Title: Rbm4b RNA-binding protein 4B in Rattus norvegicus

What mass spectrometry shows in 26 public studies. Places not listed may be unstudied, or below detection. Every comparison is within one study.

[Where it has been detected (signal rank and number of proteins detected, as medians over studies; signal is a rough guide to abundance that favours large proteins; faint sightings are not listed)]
* INS-1 832/13 cells  rank 760 of 3200 (1 study)
* oligodendrocyte precursor cells  rank 810 of 3400 (1 study)
* heart primordium  rank 1700 of 7200 (1 study)
* INS-1E cells  rank 2500 of 10000 (1 study)
* lateral septum  rank 1600 of 3800 (1 study)
* primitive heart tube  rank 2600 of 7100 (1 study)
* glomerulus  rank 2500 of 6200 (1 study)
* testis  rank 1700 of 2900 (3 studies, 1500 to 2300)
* PC12 cells  rank 2100 of 3900 (1 study)
* spleen  rank 1700 of 2600 (1 study)
* cultured neuronal cells  rank 2700 of 6300 (1 study)
* trigeminal ganglion  rank 2500 of 4800 (1 study)
* liver  rank 2700 of 5200 (2 studies, 1700 to 3700)
* kidney tubules  rank 2900 of 5900 (1 study)
* bone marrow mesenchymal stromal cells  rank 3500 of 7300 (1 study)
* neurointermediate lobe of pituitary  rank 3500 of 7000 (1 study)
* submandibular gland  rank 2900 of 4700 (1 study)
* brain  rank 3200 of 5500 (2 studies, 2000 to 4500)
* hippocampus  rank 4000 of 8000 (3 studies, 3800 to 4200)
* nucleus accumbens  rank 3600 of 5900 (2 studies, 2600 to 4500)
* NR8383 cells  rank 3600 of 6000 (1 study)
* cardiomyocytes  rank 3800 of 5500 (1 study)

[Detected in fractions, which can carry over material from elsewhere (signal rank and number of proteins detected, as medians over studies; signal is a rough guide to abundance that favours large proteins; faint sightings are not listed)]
* INS-1E cells, nucleus  rank 620 of 9300 (1 study)

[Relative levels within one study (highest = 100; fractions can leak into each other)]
* testis 100, kidney 36, lung 24
* fractions of INS-1E cells: nucleus 100, whole 11, membranes 4, cytoplasm 2

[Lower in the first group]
* angiotumoroids of primary rat breast tumor cells co-cultured with adipose-derived microvascular fragments in low-attachment culture vs spheroids of rat adipose-derived microvascular fragments grown in low-attachment culture | angiotumoroid (tumor cells plus microvascular fragments) vs microvascular fragment spheroid | 1.9x (n=4)

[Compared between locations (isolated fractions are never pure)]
* Rattus norvegicus INS-1E cells | cytoplasm vs total lysate | 10x lower (n=3)
* Rattus norvegicus INS-1E cells | membrane fraction vs total lysate | 2.9x lower (n=3)
* Rattus norvegicus INS-1E cells | nucleus vs total lysate | 8.4x higher (n=3)
* Rattus norvegicus | testis vs liver, both fresh frozen | 2.7x higher (n=4)
* Rattus norvegicus | testis vs kidney | 2.8x higher (n=4)